# CH211-232P17.2-001 – Novel protein similar to vertebrate pentaxin-related in Danio rerio

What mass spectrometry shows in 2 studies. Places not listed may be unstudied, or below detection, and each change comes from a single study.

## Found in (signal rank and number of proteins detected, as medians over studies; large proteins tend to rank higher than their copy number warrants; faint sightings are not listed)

- larval trunk; rank 1900 of 5700 (1 study)

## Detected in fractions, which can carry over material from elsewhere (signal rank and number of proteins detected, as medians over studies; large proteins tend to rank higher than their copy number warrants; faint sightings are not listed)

- heart ventricle, decellularized extracellular matrix; rank 97 of 360 (1 study)

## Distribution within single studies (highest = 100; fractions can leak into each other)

- fractions of heart ventricle: decellularized extracellular matrix 100, half-decellularized extracellular matrix 53

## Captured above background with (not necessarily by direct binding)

- fully decellularized vs native whole ventricles — ventricles of adult zebrafish hearts — quantified only in fully decellularized (n=3)
- half-decellularized vs native whole ventricles — ventricles of adult zebrafish hearts — quantified only in half decellularized (n=3)